Title: Gabra5 (Gamma-aminobutyric acid receptor subunit alpha-5), Rattus norvegicus

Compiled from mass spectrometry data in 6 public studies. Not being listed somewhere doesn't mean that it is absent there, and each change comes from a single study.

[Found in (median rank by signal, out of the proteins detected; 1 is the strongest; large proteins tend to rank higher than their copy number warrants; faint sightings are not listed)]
* hippocampus  rank 3500 of 8000 (3 studies, 2600 to 3800)
* frontal cortex  rank 3600 of 6700 (1 study)
* spinal cord  rank 3600 of 6000 (2 studies, 3000 to 4100)

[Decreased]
* hippocampus of 8.5-month-old male rats | NHE6 knockout vs wild type | 1.3x (n=7)